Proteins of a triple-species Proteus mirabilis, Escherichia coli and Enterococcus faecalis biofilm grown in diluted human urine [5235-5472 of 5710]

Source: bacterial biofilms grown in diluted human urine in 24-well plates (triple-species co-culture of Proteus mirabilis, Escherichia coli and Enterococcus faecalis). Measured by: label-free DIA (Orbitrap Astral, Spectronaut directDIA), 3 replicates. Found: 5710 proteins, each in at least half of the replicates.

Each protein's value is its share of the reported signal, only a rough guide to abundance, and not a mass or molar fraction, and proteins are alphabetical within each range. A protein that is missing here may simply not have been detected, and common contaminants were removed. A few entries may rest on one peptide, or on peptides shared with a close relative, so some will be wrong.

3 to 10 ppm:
Alanine racemase, biosynthetic (alr) from Escherichia coli; Aromatic amino acid transport protein AroP (aroP) from Escherichia coli; N-succinylglutamate 5-semialdehyde dehydrogenase (astD) from Escherichia coli; Sensor histidine kinase CusS (cusS) from Escherichia coli; ATP-dependent DNA helicase DinG (dinG) from Escherichia coli; Long-chain fatty acid transport protein (fadL) from Escherichia coli; Glutamyl-tRNA reductase (hemA) from Proteus mirabilis; Apo-salmochelin esterase (iroE) from Escherichia coli; UDP-2,3-diacylglucosamine hydrolase (lpxH) from Escherichia coli.
Anaerobic nitric oxide reductase transcription regulator NorR (norR) from Escherichia coli; Ribosomal RNA large subunit methyltransferase F (rlmF) from Escherichia coli; Ribosome modulation factor (rmf) from Proteus mirabilis; RNA pyrophosphohydrolase (rppH) from Proteus mirabilis; Small ribosomal subunit protein uS7 (rpsG) from Proteus mirabilis; Sec-independent protein translocase protein TatC (tatC) from Escherichia coli; Propionate kinase (tdcD) from Escherichia coli; sn-glycerol-3-phosphate transport system permease protein UgpA (ugpA) from Escherichia coli; Ascorbate-specific PTS system EIIA component (ulaC) from Escherichia coli.
carbohydrate kinase family protein (WP_000011937.1); putrescine/proton symporter PlaP (WP_000019194.1); Qat anti-phage system TatD family nuclease QatD (WP_000020778.1); 50S ribosomal protein L7/L12 (WP_000028878.1); selenate/tellurate reductase subunit YnfE (WP_000041666.1); 3-keto-L-gulonate-6-phosphate decarboxylase UlaD (WP_000056760.1); glycosyltransferase family A protein (WP_000064025.1); 4'-phosphopantetheinyl transferase superfamily protein (WP_000071884.1); YfgG family protein (WP_000076001.1).
mannose-1-phosphate guanyltransferase (WP_000079263.1); succinylornithine/acetylornithine transaminase (WP_000081990.1); D-allose utilization transcriptional regulator AlsR (WP_000083216.1); aldolase (WP_000094544.1); WYL domain-containing protein (WP_000099232.1); low affinity potassium transporter Kup (WP_000102319.1); maltose O-acetyltransferase (WP_000102539.1); esterase YqiA (WP_000105733.1); guanine/hypoxanthine transporter GhxP (WP_000106892.1).
threonine/serine transporter TdcC (WP_000107720.1); 2-succinyl-5-enolpyruvyl-6-hydroxy-3-cyclohexene-1-carboxylic-acid synthase (WP_000116370.1); acetoacetate metabolism transcriptional regulator AtoC (WP_000125281.1); MFS transporter (WP_000127769.1); ribosome-associated ATPase/putative transporter RbbA (WP_000149094.1); DNA-binding transcriptional regulator CsiR (WP_000156817.1); colibactin biosynthesis acyltransferase ClbG (WP_000159201.1); tRNA (N6-isopentenyl adenosine(37)-C2)-methylthiotransferase MiaB (WP_000162740.1); two-component sensor histidine kinase BarA (WP_000186450.1).
microcin C ABC transporter ATP-binding protein YejF (WP_000194892.1); zinc ABC transporter ATP-binding protein ZnuC (WP_000202996.1); YbjN domain-containing protein (WP_000203025.1); galactofuranose ABC transporter, ATP-binding protein YtfR (WP_000205822.1); gluconate transporter (WP_000210122.1); glycine betaine ABC transporter permease YehY (WP_000220851.1); mannitol operon repressor MtlR (WP_000228269.1); RNase adapter RapZ (WP_000243741.1); protein YgfX (WP_000244781.1).
DNA damage-inducible protein YebG (WP_000257738.1); L-2-hydroxyglutarate oxidase (WP_000271960.1); fructose-1-phosphate/6-phosphogluconate phosphatase (WP_000273309.1); sialate O-acetylesterase (WP_000274668.1); DNA-binding transcriptional repressor BluR (WP_000332313.1); TraB/GumN family protein (WP_000365160.1); HTH-type transcriptional activator IlvY (WP_000365771.1); sulfate adenylyltransferase subunit CysD (WP_000372397.1); ethanolamine utilization microcompartment protein EutM (WP_000387713.1).
DUF3820 family protein (WP_000410198.1); S-formylglutathione hydrolase (WP_000419067.1); DNA-binding transcriptional regulator SutR (WP_000429166.1); PFL_4669 family integrating conjugative element protein (WP_000437242.1); peptide chain release factor N(5)-glutamine methyltransferase (WP_000456474.1); phage minor tail protein G (WP_000479129.1); cell division protein FtsB (WP_000517479.1); major capsid protein (WP_000522583.1); ABC transporter permease (WP_000569958.1).
nitrate reductase molybdenum cofactor assembly chaperone (WP_000571684.1); o-succinylbenzoate--CoA ligase (WP_000577595.1); ABC transporter substrate-binding protein (WP_000592281.1); DUF72 domain-containing protein (WP_000639278.1); DUF421 domain-containing protein (WP_000642852.1); hypothetical protein (WP_000654158.1); hypothetical protein (WP_000668515.1); 16S rRNA (guanine(1516)-N(2))-methyltransferase RsmJ (WP_000686607.1); alpha-glucosidase (WP_000695438.1).
bifunctional allose-6-phosphate isomerase/ribose-5-phosphate isomerase RpiB (WP_000716791.1); YMGG-like glycine zipper-containing protein (WP_000726974.1); DoxX family protein (WP_000732244.1); YjbH domain-containing protein (WP_000745793.1); copper response regulator transcription factor CusR (WP_000770953.1); DUF484 domain-containing protein (WP_000812802.1); flavin prenyltransferase UbiX (WP_000825699.1); two-component system sensor histidine kinase HprS (WP_000826735.1); DeoR/GlpR family DNA-binding transcription regulator (WP_000843957.1).
cyclic di-GMP phosphodiesterase (WP_000859933.1); 3-dehydro-L-gulonate 2-dehydrogenase (WP_000869018.1); YccS family putative transporter (WP_000875041.1); YheU family protein (WP_000907085.1); molybdopterin-guanine dinucleotide biosynthesis protein MobB (WP_000907613.1); virulence factor BrkB family protein (WP_000920762.1); rhomboid family intramembrane serine protease GlpG (WP_000928723.1); phosphoglycerate transporter PgtP (WP_000948756.1); NAD-dependent dihydropyrimidine dehydrogenase subunit PreA (WP_000956067.1).
Na/Pi cotransporter family protein (WP_000956822.1); acetolactate synthase 2 small subunit (WP_000983255.1); DNA-binding transcriptional regulator NemR (WP_001032936.1); murein biosynthesis integral membrane protein MurJ (WP_001050672.1); NAD(+) kinase (WP_001059176.1); D-threonate 4-phosphate dehydrogenase (WP_001059575.1); hypothetical protein (WP_001062368.1); transcriptional regulator SdiA (WP_001154255.1); nicotinate-nucleotide--dimethylbenzimidazole phosphoribosyltransferase (WP_001166163.1).
Ni/Fe-hydrogenase b-type cytochrome subunit (WP_001186410.1); two-component system response regulator CreB (WP_001188687.1); nickel-responsive transcriptional regulator NikR (WP_001190062.1); iron uptake transporter deferrochelatase/peroxidase subunit (WP_001199135.1); DUF3811 domain-containing protein (WP_001207638.1); sulfurtransferase complex subunit TusD (WP_001209702.1); dTDP-glucose 4,6-dehydratase (WP_001226625.1); hypothetical protein (WP_001239911.1); fosmidomycin MFS transporter (WP_001251634.1).
GntR family transcriptional regulator YhfZ (WP_001254828.1); lipopolysaccharide 3-alpha-galactosyltransferase (WP_001272747.1); aldehyde ferredoxin oxidoreductase (WP_001273524.1); formate hydrogenlyase subunit HycE (WP_001288134.1); protein YciZ (WP_001288368.1); heme exporter protein CcmC (WP_001295447.1); YfaZ family outer membrane protein (WP_001296251.1); 4'-phosphopantetheinyl transferase superfamily protein (WP_001296581.1); glutathione-regulated potassium-efflux system ancillary protein KefG (WP_001297514.1).
two component system sensor histidine kinase QseE/GlrK (WP_001297612.1); signal transduction protein PmrD (WP_001297897.1); high-affinity branched-chain amino acid ABC transporter substrate-binding protein LivK (WP_001297972.1); YjiK family protein (WP_001300028.1); ribosome maturation factor RimP (WP_001300397.1); propanediol utilization system shell hexameric protein GrpH (WP_001301171.1); ATP-binding cassette domain-containing protein (WP_001304311.1); HlyD family secretion protein (WP_001304337.1); peptide antibiotic transporter SbmA (WP_001304845.1).
YccS/YhfK family putative transporter (WP_001304921.1); O-antigen ligase family protein (WP_001304976.1); colibactin non-ribosomal peptide synthetase ClbN (WP_001327259.1); deoxyribonuclease I (WP_001327408.1); 3'-5' ssDNA/RNA exonuclease TatD (WP_001350349.1); cellulose biosynthesis regulator diguanylate cyclase DgcQ (WP_001351132.1); DUF2501 domain-containing protein YjjA (WP_001357532.1); hypothetical protein (WP_001362823.1); ATP-dependent helicase HrpB (WP_001443168.1).
adenosylcobalamin/alpha-ribazole phosphatase (WP_001443195.1); cardiolipin synthase ClsC (WP_001518539.1); arginine decarboxylase (WP_001528351.1); WP_001528786.1; L-rhamnonate dehydratase (WP_001529341.1); GNAT family N-acetyltransferase (WP_002355741.1); YlbF family regulator (WP_002356689.1); ethanolamine ammonia-lyase subunit EutB (WP_002357506.1); catalase (WP_002357549.1).
MOSC domain-containing protein (WP_002357714.1); hypothetical protein (WP_002360383.1); Cof-type HAD-IIB family hydrolase (WP_002361040.1); rhodanese-like domain-containing protein (WP_002365287.1); WP_002372066.1; CAP domain-containing protein (WP_002372402.1); WP_002380412.1; Bax inhibitor-1/YccA family protein (WP_002381773.1); segregation/condensation protein A (WP_002381915.1).
WP_002413279.1; WP_002413288.1; RNA-guided endonuclease TnpB family protein (WP_002413564.1); WP_002413653.1; precolibactin peptidase ClbP (WP_002430641.1); 30S ribosomal protein S11 (WP_002919257.1); MAPEG family protein (WP_004242719.1); LysR family transcriptional regulator (WP_004242940.1); MdtB/MuxB family multidrug efflux RND transporter permease subunit (WP_004243446.1).
hypothetical protein (WP_004243593.1); elongation factor P hydroxylase (WP_004243749.1); single-stranded-DNA-specific exonuclease RecJ (WP_004244029.1); phosphatidate cytidylyltransferase (WP_004244293.1); hypothetical protein (WP_004244321.1); beta-glucoside-specific PTS transporter subunit IIABC (WP_004244336.1); LexA regulated protein (WP_004244385.1); helix-turn-helix transcriptional regulator (WP_004244408.1); GTP 3',8-cyclase MoaA (WP_004244473.1).
ACP phosphodiesterase (WP_004245145.1); hydrogenase maturation factor HybG (WP_004245414.1); sugar kinase (WP_004245619.1); sigma-54 dependent transcriptional regulator (WP_004245628.1); DoxX family protein (WP_004245852.1); FidL-like protein (WP_004245872.1); nitrilase family protein (WP_004246525.1); ribokinase (WP_004246607.1); helix-turn-helix transcriptional regulator (WP_004246707.1).
tripartite tricarboxylate transporter TctB family protein (WP_004246739.1); phosphate ABC transporter permease PstC (WP_004246789.1); sulfurtransferase complex subunit TusB (WP_004246894.1); alpha/beta hydrolase (WP_004247020.1); PTS trehalose transporter subunit IIBC (WP_004247346.1); PDDEXK nuclease domain-containing protein (WP_004247678.1); AAA family ATPase (WP_004247920.1); phosphodiester glycosidase family protein (WP_004247978.1); DmsC/YnfH family molybdoenzyme membrane anchor subunit (WP_004248022.1).
hypothetical protein (WP_004248163.1); DMT family protein (WP_004248496.1); N-acetylglucosamine-6-phosphate deacetylase (WP_004248614.1); fimbrial protein (WP_004248677.1); MFS transporter (WP_004249023.1); electron transfer flavoprotein FixA (WP_004249233.1); DUF6691 family protein (WP_004250328.1); colicin E3-like toxin immunity protein (WP_004251549.1); beta-phosphoglucomutase (WP_004252426.1).
hypothetical protein (WP_006536548.1); WP_012367491.1; WP_012367546.1; WP_012367857.1; WP_012367858.1; WP_012367987.1; WP_012368010.1; WP_012368062.1; WP_012368064.1.
WP_012368138.1; WP_012368145.1; hypothetical protein (WP_012368162.1); WP_012368452.1; WP_012368468.1; TonB-dependent receptor (WP_012368469.1); WP_012368497.1; WP_012368585.1; multidrug transporter subunit MdtD (WP_012368605.1).
WP_012368714.1; DUF932 domain-containing protein (WP_012368761.1); nitrate/nitrite two-component system sensor histidine kinase NarX (WP_012368807.1); DoxX family protein (WP_012368850.1); WP_014524954.1; WP_014525022.1; ferredoxin (flavodoxin) oxidoreductase (WP_014525043.1); KilA-N domain-containing protein (WP_016159282.1); invasion regulator SirB1 (WP_017827238.1).
WP_024182239.1; WP_024182263.1; fimbrial protein (WP_077897989.1); WP_232504905.1.